Proteins of caput epididymal spermatozoa from the Eastern Grey Kangaroo (Macropus giganteus) (rows 1–323 of 2913)

Spermatozoa were recovered from the caput, the first segment of the epididymis, of adult Eastern Grey Kangaroos. The tissue was minced and the sperm were allowed to swim out into buffer. Sperm in the caput have only just left the testis and have not yet gained full motility or fertilizing ability. Proteins were identified against koala and wombat sequences.

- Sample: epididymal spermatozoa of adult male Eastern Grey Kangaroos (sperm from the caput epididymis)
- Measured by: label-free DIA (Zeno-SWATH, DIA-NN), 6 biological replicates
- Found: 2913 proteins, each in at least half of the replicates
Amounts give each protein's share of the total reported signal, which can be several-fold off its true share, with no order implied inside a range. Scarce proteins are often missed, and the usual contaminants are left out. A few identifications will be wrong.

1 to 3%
- ACTB from Vombatus ursinus
- AKAP4 LOW QUALITY PROTEIN: A-kinase anchor protein 4
- GSTM3 Glutathione S-transferase
- LOC110194233 LOW QUALITY PROTEIN: histone H3-like centromeric protein CSE4
- LOC110220137 Uncharacterized protein LOC110220137 isoform X2
- LOC110220165 Histone H2B
- LOC110220195 Histone H2A

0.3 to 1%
- A0A4X2KNS0 Diazepam-binding inhibitor-like 5 from Vombatus ursinus
- ACTBL2 Beta-actin-like protein 2 isoform X1 from Phascolarctos cinereus
- ACTG2 Actin gamma 2, smooth muscle from Vombatus ursinus
- ATP5A1 ATP synthase subunit alpha from Phascolarctos cinereus
- ATP5F1A ATP synthase subunit alpha from Vombatus ursinus
- ATP5F1B ATP synthase subunit beta from Vombatus ursinus
- CA3 Carbonic anhydrase from Phascolarctos cinereus
- CALR Calreticulin from Phascolarctos cinereus
- CISD1 CDGSH iron sulfur domain 1 from Vombatus ursinus
- CS Citrate synthase from Vombatus ursinus
- GAPDH Glyceraldehyde-3-phosphate dehydrogenase from Phascolarctos cinereus
- GAPDHS Glyceraldehyde-3-phosphate dehydrogenase from Phascolarctos cinereus
- GOT2 Aspartate aminotransferase from Vombatus ursinus
- HSP90B1 Endoplasmin from Phascolarctos cinereus
- HSPA2 Heat shock-related 70 kDa protein 2 from Vombatus ursinus
- HSPA5 Endoplasmic reticulum chaperone BIP from Phascolarctos cinereus
- LOC110194448 Histone H2B type 1-B-like from Phascolarctos cinereus
- LOC110218243 Glutathione S-transferase from Phascolarctos cinereus
- LOC110219406 Tubulin alpha chain from Phascolarctos cinereus
- LOC110219648 Tubulin alpha chain from Phascolarctos cinereus
- LOC110220942 Alpha-1-antichymotrypsin-like isoform X1 from Phascolarctos cinereus
- LOC110223822 aldehyde dehydrogenase (NAD(+)) from Phascolarctos cinereus
- LOC114029858 DJ-1/PfpI domain-containing protein from Vombatus ursinus
- LOC114038963 Serpin domain-containing protein from Vombatus ursinus
- LOC114045930 10 kDa heat shock protein, mitochondrial from Vombatus ursinus
- ODF2 Outer dense fiber protein 2 from Vombatus ursinus
- P4HB Protein disulfide-isomerase from Vombatus ursinus
- PDIA3 Protein disulfide-isomerase from Vombatus ursinus
- PGRMC1 Membrane-associated progesterone receptor component 1 from Vombatus ursinus
- PPIB Peptidyl-prolyl cis-trans isomerase from Vombatus ursinus
- RCN1 Reticulocalbin-1 from Phascolarctos cinereus
- SLC25A31 ADP/ATP translocase from Phascolarctos cinereus
- SLC25A6 ADP/ATP translocase from Vombatus ursinus
- TPI1 Triosephosphate isomerase from Vombatus ursinus
- TUBA3D from Vombatus ursinus
- TUBB Tubulin beta chain from Vombatus ursinus
- TUBB2B Tubulin beta chain from Phascolarctos cinereus
- TUBB4B Tubulin beta chain from Vombatus ursinus
- TUBB6 Tubulin beta chain from Phascolarctos cinereus
- YWHAE 14-3-3 protein epsilon from Vombatus ursinus

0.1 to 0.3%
- ACAA2 3-ketoacyl-CoA thiolase, mitochondrial isoform X2 from Phascolarctos cinereus
- ACADM Medium-chain specific acyl-CoA dehydrogenase, mitochondrial from Phascolarctos cinereus
- ACADM Medium-chain specific acyl-CoA dehydrogenase, mitochondrial from Vombatus ursinus
- ACAT1 Acetyl-CoA acetyltransferase, mitochondrial from Phascolarctos cinereus
- ACO2 Aconitate hydratase, mitochondrial from Vombatus ursinus
- ACSS1 Acetyl-coenzyme A synthetase from Vombatus ursinus
- AFP Alpha-fetoprotein from Phascolarctos cinereus
- AK1 Adenylate kinase isoenzyme 1 from Phascolarctos cinereus
- AKAP3 A-kinase anchor protein 3 isoform X1 from Phascolarctos cinereus
- ALDH1A3 Aldehyde dehydrogenase from Phascolarctos cinereus
- ALDH2 aldehyde dehydrogenase (NAD(+)) from Phascolarctos cinereus
- ALDH2 aldehyde dehydrogenase (NAD(+)) from Vombatus ursinus
- ALDH7A1 Alpha-aminoadipic semialdehyde dehydrogenase from Vombatus ursinus
- ALDOA Fructose-bisphosphate aldolase from Phascolarctos cinereus
- APOA4 Apolipoprotein A-IV from Vombatus ursinus
- ARF4 ADP-ribosylation factor from Vombatus ursinus
- ASRGL1 Isoaspartyl peptidase/L-asparaginase from Phascolarctos cinereus
- ATIC Bifunctional purine biosynthesis protein ATIC from Vombatus ursinus
- ATP5C1 ATP synthase subunit gamma from Phascolarctos cinereus
- ATP5J2 ATP synthase F(0) complex subunit f, mitochondrial from Phascolarctos cinereus
- ATP5PO ATP synthase peripheral stalk subunit OSCP, mitochondrial from Vombatus ursinus
- CABYR Calcium-binding tyrosine phosphorylation-regulated protein isoform X1 from Phascolarctos cinereus
- CALM3 Calmodulin from Phascolarctos cinereus
- CANT1 Soluble calcium-activated nucleotidase 1 from Vombatus ursinus
- CCT3 T-complex protein 1 subunit gamma from Vombatus ursinus
- CHID1 Chitinase domain-containing protein 1 from Phascolarctos cinereus
- COPB2 Coatomer subunit beta' from Vombatus ursinus
- COX4I1 Cytochrome c oxidase subunit 4 from Vombatus ursinus
- CYB5A Cytochrome b5 type A from Vombatus ursinus
- DDOST Dolichyl-diphosphooligosaccharide--protein glycosyltransferase 48 kDa subunit from Vombatus ursinus
- DLD Dihydrolipoyl dehydrogenase from Phascolarctos cinereus
- DLST Dihydrolipoyllysine-residue succinyltransferase component of 2-oxoglutarate dehydrogenase complex, mitochondrial from Vombatus ursinus
- DNAJB11 DnaJ homolog subfamily B member 11 from Vombatus ursinus
- DYNLL2 Dynein light chain from Vombatus ursinus
- ECHS1 Enoyl-CoA hydratase, mitochondrial from Vombatus ursinus
- EEF1A1 Elongation factor 1-alpha from Phascolarctos cinereus
- FKBP2 peptidylprolyl isomerase from Vombatus ursinus
- GATD3 Glutamine amidotransferase class 1 domain containing 3 from Vombatus ursinus
- GK glycerol kinase from Phascolarctos cinereus
- GLUD1 Glutamate dehydrogenase 1, mitochondrial from Phascolarctos cinereus
- GNPDA1 Glucosamine-6-phosphate isomerase from Vombatus ursinus
- GOT2 Aspartate aminotransferase from Phascolarctos cinereus
- GPX4 Glutathione peroxidase from Vombatus ursinus
- HADH Hydroxyacyl-coenzyme A dehydrogenase, mitochondrial from Vombatus ursinus
- HEXA Beta-hexosaminidase from Vombatus ursinus
- HEXB Beta-hexosaminidase from Vombatus ursinus
- HINT2 Histidine triad nucleotide binding protein 2 from Vombatus ursinus
- HSP90AA1 Heat shock protein 90 alpha family class A member 1 from Vombatus ursinus
- HSP90AB1 Heat shock protein HSP 90-beta from Phascolarctos cinereus
- HSPA4L Heat shock 70 kDa protein 4L from Vombatus ursinus
- HSPA9 Stress-70 protein, mitochondrial from Vombatus ursinus
- HSPD1 60 kDa heat shock protein, mitochondrial from Vombatus ursinus
- ISCU Iron-sulfur cluster assembly enzyme ISCU from Vombatus ursinus
- LAMP1 Lysosome-associated membrane glycoprotein 1 from Phascolarctos cinereus
- LDHA L-lactate dehydrogenase from Phascolarctos cinereus
- LDHB L-lactate dehydrogenase from Vombatus ursinus
- LDHC L-lactate dehydrogenase from Vombatus ursinus
- LOC110194431 Histone H1.4-like from Phascolarctos cinereus
- LOC110195003 Hemoglobin subunit epsilon isoform X1 from Phascolarctos cinereus
- LOC110195022 Hemoglobin subunit beta from Phascolarctos cinereus
- LOC110200972 Glyceraldehyde-3-phosphate dehydrogenase from Phascolarctos cinereus
- LOC110206557 Cytochrome c oxidase subunit 5B, mitochondrial from Phascolarctos cinereus
- LOC110209798 Albumin from Phascolarctos cinereus
- LOC110209913 Heat shock 70 kDa protein 6 from Phascolarctos cinereus
- LOC110213584 glutathione transferase from Phascolarctos cinereus
- LOC110213720 ATP synthase peripheral stalk subunit F6, mitochondrial from Phascolarctos cinereus
- LOC110213757 Uncharacterized protein C12orf60 homolog from Phascolarctos cinereus
- LOC110223863 aldehyde dehydrogenase (NAD(+)) from Phascolarctos cinereus
- LOC114029414 phosphopyruvate hydratase from Vombatus ursinus
- LOC114037604 Phosphoglycerate kinase from Vombatus ursinus
- LOC114038301 Cytochrome P450 family 2 subfamily F member 1 from Vombatus ursinus
- LOC114040506 Malate dehydrogenase from Vombatus ursinus
- LOC114040579 A-kinase anchor 110kDa C-terminal domain-containing protein from Vombatus ursinus
- LOC114046439 D-3-phosphoglycerate dehydrogenase from Vombatus ursinus
- LOC114052316 aldehyde dehydrogenase (NAD(+)) from Vombatus ursinus
- LUM Lumican from Vombatus ursinus
- MDH1 Malate dehydrogenase from Vombatus ursinus
- NAMPT Nicotinamide phosphoribosyltransferase from Vombatus ursinus
- NME2 Nucleoside diphosphate kinase from Vombatus ursinus
- ODF1 Outer dense fiber protein 1 from Vombatus ursinus
- PARK7 Parkinson disease protein 7 homolog from Phascolarctos cinereus
- PDHA1 Pyruvate dehydrogenase E1 component subunit alpha from Phascolarctos cinereus
- PDHB Pyruvate dehydrogenase E1 component subunit beta from Vombatus ursinus
- PDIA4 Protein disulfide-isomerase A4 from Phascolarctos cinereus
- PDIA6 Protein disulfide-isomerase A6 from Vombatus ursinus
- PEBP1 Phosphatidylethanolamine-binding protein 1 from Vombatus ursinus
- PFN1 Profilin from Vombatus ursinus
- PGAP2 Acyltransferase PGAP2 from Vombatus ursinus
- PGK1 Phosphoglycerate kinase from Vombatus ursinus
- PHB1 Prohibitin from Vombatus ursinus
- PPIA Peptidyl-prolyl cis-trans isomerase from Phascolarctos cinereus
- PRDX4 thioredoxin-dependent peroxiredoxin from Phascolarctos cinereus
- PRDX5 Peroxiredoxin-5 from Phascolarctos cinereus
- PRDX6 Peroxiredoxin 6 from Vombatus ursinus
- PRDX6 Peroxiredoxin-6 from Phascolarctos cinereus
- PTGES3 Prostaglandin E synthase 3 from Vombatus ursinus
- RAB1A small monomeric GTPase from Vombatus ursinus
- ROPN1 Ropporin-1A from Phascolarctos cinereus
- RPN1 Dolichyl-diphosphooligosaccharide--protein glycosyltransferase subunit 1 from Vombatus ursinus
- RPS18 Small ribosomal subunit protein uS13 from Vombatus ursinus
- RPS27A Ubiquitin-ribosomal protein eS31 fusion protein from Phascolarctos cinereus
- SDHA Succinate dehydrogenase [ubiquinone] flavoprotein subunit, mitochondrial from Phascolarctos cinereus
- SLC25A3 Solute carrier family 25 member 3 from Phascolarctos cinereus
- SMPD2 Sphingomyelin phosphodiesterase 2 from Phascolarctos cinereus
- SPTBN1 Spectrin beta chain from Phascolarctos cinereus
- SRSF2 Serine/arginine-rich splicing factor 2 from Phascolarctos cinereus
- TM9SF2 Transmembrane 9 superfamily member from Vombatus ursinus
- TMED10 Transmembrane p24 trafficking protein 10 from Vombatus ursinus
- UBE2N Ubiquitin conjugating enzyme E2 N from Vombatus ursinus
- UQCRC1 Cytochrome b-c1 complex subunit 1, mitochondrial from Vombatus ursinus
- VDAC1 Non-selective voltage-gated ion channel VDAC1 from Phascolarctos cinereus
- VDAC2 Non-selective voltage-gated ion channel VDAC2 from Phascolarctos cinereus
- VDAC3 Non-selective voltage-gated ion channel VDAC3 from Phascolarctos cinereus
- YWHAZ 14-3-3 protein zeta/delta from Phascolarctos cinereus

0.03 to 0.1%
- A0A4X2JSX4 SPTY2D1 opposite strand from Vombatus ursinus
- A0A4X2K447 ATP synthase subunit alpha from Vombatus ursinus
- A0A4X2KG59 Annexin A2 from Vombatus ursinus
- A0A4X2L1B2 Large ribosomal subunit protein P2 from Vombatus ursinus
- ABCB6 ATP-binding cassette sub-family B member 6 from Vombatus ursinus
- ABHD11 sn-1-specific diacylglycerol lipase ABHD11 from Phascolarctos cinereus
- ACSF2 Medium-chain acyl-CoA ligase ACSF2, mitochondrial from Phascolarctos cinereus
- ACSS1 Acetyl-coenzyme A synthetase from Phascolarctos cinereus
- AHCY Adenosylhomocysteinase from Phascolarctos cinereus
- AK3 GTP:AMP phosphotransferase AK3, mitochondrial from Phascolarctos cinereus
- ALDH4A1 Multifunctional fusion protein from Vombatus ursinus
- ALDH6A1 Methylmalonate-semialdehyde/malonate-semialdehyde dehydrogenase [acylating], mitochondrial from Phascolarctos cinereus
- ANXA2 Annexin from Phascolarctos cinereus
- ANXA7 Annexin from Vombatus ursinus
- ARF1 from Vombatus ursinus
- ATP5D ATP synthase F(1) complex subunit delta, mitochondrial from Phascolarctos cinereus
- ATP5F1 ATP synthase subunit b from Phascolarctos cinereus
- ATP5F1E ATP synthase F1 subunit epsilon from Vombatus ursinus
- C4A Complement C4-A from Phascolarctos cinereus
- CANX Calnexin from Phascolarctos cinereus
- CCT4 T-complex protein 1 subunit delta from Phascolarctos cinereus
- CCT7 T-complex protein 1 subunit eta from Phascolarctos cinereus
- CCT8 T-complex protein 1 subunit theta from Vombatus ursinus
- CDC42 Cell division control protein 42 homolog from Vombatus ursinus
- CLTC Clathrin heavy chain from Vombatus ursinus
- CLU Clusterin from Phascolarctos cinereus
- COX6B2 Cytochrome c oxidase subunit from Vombatus ursinus
- CPT1B Carnitine O-palmitoyltransferase 1, muscle isoform from Vombatus ursinus
- CS Citrate synthase from Phascolarctos cinereus
- CYC1 Cytochrome c1, heme protein, mitochondrial from Vombatus ursinus
- DECR1 2,4-dienoyl-CoA reductase [(3E)-enoyl-CoA-producing], mitochondrial from Vombatus ursinus
- DHODH Dihydroorotate dehydrogenase (quinone), mitochondrial from Vombatus ursinus
- DLAT Acetyltransferase component of pyruvate dehydrogenase complex from Phascolarctos cinereus
- DNAJC3 DnaJ homolog subfamily C member 3 from Phascolarctos cinereus
- DYNLL1 Dynein light chain from Vombatus ursinus
- ECI1 Enoyl-CoA delta isomerase 1, mitochondrial from Vombatus ursinus
- EEF2 Elongation factor 2 from Vombatus ursinus
- EHD2 EH domain containing 2 from Vombatus ursinus
- ELOB Elongin-B from Vombatus ursinus
- ERGIC1 Endoplasmic reticulum-Golgi intermediate compartment protein from Vombatus ursinus
- ERO1B ERO1-like protein beta from Phascolarctos cinereus
- ERP44 Endoplasmic reticulum resident protein 44 from Phascolarctos cinereus
- ETFA Electron transfer flavoprotein subunit alpha from Phascolarctos cinereus
- ETFB Electron transfer flavoprotein subunit beta from Vombatus ursinus
- FAM3A Protein FAM3A isoform X8 from Phascolarctos cinereus
- GANAB Neutral alpha-glucosidase AB from Vombatus ursinus
- GLDC Glycine cleavage system P protein from Phascolarctos cinereus
- GLUL Glutamine synthetase from Vombatus ursinus
- GSTM3 Glutathione S-transferase from Vombatus ursinus
- H1-0 Histone H1.0 from Vombatus ursinus
- HADH Hydroxyacyl-coenzyme A dehydrogenase, mitochondrial from Phascolarctos cinereus
- HADHA Trifunctional enzyme subunit alpha, mitochondrial from Phascolarctos cinereus
- HADHB Trifunctional enzyme subunit beta, mitochondrial from Phascolarctos cinereus
- HEXB Beta-hexosaminidase from Phascolarctos cinereus
- HIBADH 3-hydroxyisobutyrate dehydrogenase from Phascolarctos cinereus
- HK1 hexokinase from Vombatus ursinus
- HNRNPD Heterogeneous nuclear ribonucleoprotein D0 from Phascolarctos cinereus
- HSD17B10 3-hydroxyacyl-CoA dehydrogenase type-2 from Vombatus ursinus
- HSPA4L Heat shock 70 kDa protein 4L from Phascolarctos cinereus
- HSPA8 Heat shock cognate 71 kDa protein from Phascolarctos cinereus
- HSPA9 Stress-70 protein, mitochondrial from Phascolarctos cinereus
- HYOU1 Hypoxia up-regulated protein 1 from Phascolarctos cinereus
- IDH2 Isocitrate dehydrogenase [NADP] from Vombatus ursinus
- IDH3A Isocitrate dehydrogenase [NAD] subunit, mitochondrial from Phascolarctos cinereus
- KIAA2013 KIAA2013 from Vombatus ursinus
- LIPE Hormone-sensitive lipase from Phascolarctos cinereus
- LMAN1 Lectin, mannose binding 1 from Vombatus ursinus
- LMAN2 Vesicular integral-membrane protein VIP36 from Phascolarctos cinereus
- LOC110194031 Tubulin alpha chain from Phascolarctos cinereus
- LOC110194123 peptidylprolyl isomerase from Phascolarctos cinereus
- LOC110199299 Heat shock 70 kDa protein 1 from Phascolarctos cinereus
- LOC110204049 Albumin from Phascolarctos cinereus
- LOC110204196 Histone H1.4-like from Phascolarctos cinereus
- LOC110207506 Carboxylic ester hydrolase from Phascolarctos cinereus
- LOC110208182 Lactotransferrin-like from Phascolarctos cinereus
- LOC110209309 Cytochrome P450 4A11-like from Phascolarctos cinereus
- LOC110213139 Cytochrome c from Phascolarctos cinereus
- LOC110219689 D-3-phosphoglycerate dehydrogenase from Phascolarctos cinereus
- LOC110220092 Histone H1.4-like from Phascolarctos cinereus
- LOC110220192 NACHT, LRR and PYD domains-containing protein 14-like from Phascolarctos cinereus
- LOC114026088 Spermatid-specific manchette-related protein 1 from Vombatus ursinus
- LOC114028859 Dehydrogenase/reductase 4 from Vombatus ursinus
- LOC114030441 Glycerol-3-phosphate dehydrogenase [NAD(+)] from Vombatus ursinus
- LOC114031154 Sidoreflexin from Vombatus ursinus
- LOC114031428 T-complex protein 1 subunit alpha from Vombatus ursinus
- LOC114034349 Cytochrome b-c1 complex subunit 7 from Vombatus ursinus
- LOC114039029 Serpin family A member 1 from Vombatus ursinus
- LOC114043289 EF-hand domain-containing protein from Vombatus ursinus
- LOC114044655 Cytochrome c oxidase subunit 7C, mitochondrial from Vombatus ursinus
- LOC114047018 Glucose-6-phosphate isomerase from Vombatus ursinus
- LOC114050239 Fumarate hydratase, mitochondrial from Vombatus ursinus
- LOC114052323 Cytochrome b-c1 complex subunit 2, mitochondrial from Vombatus ursinus
- MACROH2A1 Core histone macro-H2A from Vombatus ursinus
- MANF Mesencephalic astrocyte derived neurotrophic factor from Vombatus ursinus
- MAOA Amine oxidase from Vombatus ursinus
- MAOB Amine oxidase from Vombatus ursinus
- MIF Macrophage migration inhibitory factor from Phascolarctos cinereus
- MYL6 Myosin light polypeptide 6 isoform X2 from Phascolarctos cinereus
- NADSYN1 Glutamine-dependent NAD(+) synthetase from Vombatus ursinus
- NDUFS2 NADH dehydrogenase [ubiquinone] iron-sulfur protein 2, mitochondrial from Vombatus ursinus
- OGDH 2-oxoglutarate dehydrogenase complex component E1 from Vombatus ursinus
- OXCT1 Succinyl-CoA:3-ketoacid-coenzyme A transferase from Phascolarctos cinereus
- PCYOX1 Prenylcysteine oxidase 1 from Vombatus ursinus
- PDXDC1 Pyridoxal-dependent decarboxylase domain-containing protein 1 from Phascolarctos cinereus
- PFKP ATP-dependent 6-phosphofructokinase from Vombatus ursinus
- PHB2 Prohibitin from Phascolarctos cinereus
- PKM Pyruvate kinase from Phascolarctos cinereus
- PLGRKT Plasminogen receptor with a C-terminal lysine from Vombatus ursinus
- PMPCB Mitochondrial-processing peptidase subunit beta from Vombatus ursinus
- PRKACA cAMP-dependent protein kinase catalytic subunit alpha from Phascolarctos cinereus
- PRKAR2A cAMP-dependent protein kinase type II-alpha regulatory subunit from Phascolarctos cinereus
- PRKCSH Glucosidase 2 subunit beta from Vombatus ursinus
- PRMT5 Protein arginine N-methyltransferase 5 from Phascolarctos cinereus
- PSAT1 Phosphoserine aminotransferase from Phascolarctos cinereus
- PSMA4 Proteasome subunit alpha type from Vombatus ursinus
- PSMB1 Proteasome subunit beta from Vombatus ursinus
- PSMC5 26S proteasome regulatory subunit 8 from Vombatus ursinus
- PSMD5 26S proteasome non-ATPase regulatory subunit 5 from Phascolarctos cinereus
- PYCR3 Pyrroline-5-carboxylate reductase from Phascolarctos cinereus
- RAB11B small monomeric GTPase from Vombatus ursinus
- RAB2B Ras-related protein Rab-2B from Phascolarctos cinereus
- RAB33B small monomeric GTPase from Vombatus ursinus
- RAN GTP-binding nuclear protein Ran from Vombatus ursinus
- RHOC Ras homolog family member C from Vombatus ursinus
- RPL10A Ribosomal protein from Vombatus ursinus
- RPL13A Large ribosomal subunit protein uL13 from Phascolarctos cinereus
- RPL15 Ribosomal protein L15 from Phascolarctos cinereus
- RPL18 60S ribosomal protein L18 from Phascolarctos cinereus
- RPL27 60S ribosomal protein L27 from Vombatus ursinus
- RPL5 Large ribosomal subunit protein uL18 from Phascolarctos cinereus
- RPL6 Large ribosomal subunit protein eL6 from Vombatus ursinus
- RPL7 Large ribosomal subunit protein uL30 from Phascolarctos cinereus
- RPN2 Dolichyl-diphosphooligosaccharide--protein glycosyltransferase subunit 2 from Vombatus ursinus
- RPS2 Small ribosomal subunit protein uS5 from Phascolarctos cinereus
- SAR1A small monomeric GTPase from Phascolarctos cinereus
- SDHB Succinate dehydrogenase [ubiquinone] iron-sulfur subunit, mitochondrial from Vombatus ursinus
- SIGMAR1 Sigma non-opioid intracellular receptor 1 from Vombatus ursinus
- SLC25A12 Solute carrier family 25 member 12 from Vombatus ursinus
- SOD1 Superoxide dismutase [Cu-Zn] from Vombatus ursinus
- SOD2 Superoxide dismutase from Phascolarctos cinereus
- SPA17 Sperm surface protein Sp17 from Phascolarctos cinereus
- SPATA18 Mitochondria-eating protein from Vombatus ursinus
- SPCS1 Signal peptidase complex subunit 1 from Phascolarctos cinereus
- SPCS3 Signal peptidase complex subunit 3 from Vombatus ursinus
- ST6GAL1 Beta-galactoside alpha-2,6-sialyltransferase 1 from Vombatus ursinus
- STS Steroid sulfatase from Vombatus ursinus
- STT3A Dolichyl-diphosphooligosaccharide--protein glycosyltransferase subunit STT3A from Vombatus ursinus
- SUCLA2 Succinate--CoA ligase [ADP-forming] subunit beta, mitochondrial from Vombatus ursinus
- SUCLG1 Succinate--CoA ligase [ADP/GDP-forming] subunit alpha, mitochondrial from Phascolarctos cinereus
- SURF4 Surfeit locus protein 4 from Vombatus ursinus
- TEKT5 Tektin from Vombatus ursinus
- TKT Transketolase from Vombatus ursinus
- TM9SF4 Transmembrane 9 superfamily member from Vombatus ursinus
- TMED4 Transmembrane p24 trafficking protein 4 from Vombatus ursinus
- TMED7 Transmembrane emp24 domain-containing protein 7 from Vombatus ursinus
- TPPP2 Tubulin polymerization-promoting protein family member 2 from Phascolarctos cinereus
- TRAP1 Heat shock protein 75 kDa, mitochondrial from Vombatus ursinus
- TXNDC5 Thioredoxin domain-containing protein 5 from Phascolarctos cinereus
- UQCRFS1 Cytochrome b-c1 complex subunit Rieske, mitochondrial from Vombatus ursinus
- VAMP3 Vesicle associated membrane protein 3 from Vombatus ursinus
- VCP Transitional endoplasmic reticulum ATPase from Vombatus ursinus
- YWHAQ Tyrosine 3-monooxygenase/tryptophan 5-monooxygenase activation protein theta from Vombatus ursinus

Sperm structural proteins rank high: the fibrous-sheath anchor AKAP4, outer dense fibre protein ODF2, several tubulins and the sperm-specific glycolytic enzyme GAPDHS. Histones H2B, H2A and a centromeric H3 variant are also prominent. ER chaperones such as BiP (HSPA5), calreticulin, PDIA3 and endoplasmin likely reflect residual cytoplasm. A globin is the single most abundant protein and albumin also ranks high, so blood proteins carried over from the minced tissue make up a substantial part of this material.